Dnai3 Dynein axonemal intermediate chain 3, Mus musculus [B2RY71]

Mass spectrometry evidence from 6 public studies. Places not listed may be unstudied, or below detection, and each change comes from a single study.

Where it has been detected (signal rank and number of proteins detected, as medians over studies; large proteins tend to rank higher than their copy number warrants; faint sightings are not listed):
- sperm; no. 1200 of 4600 (2 studies, 980 to 1500)
- round spermatids; no. 2700 of 5200 (1 study)
- testis; no. 3300 of 5900 (3 studies, 290 to 4300)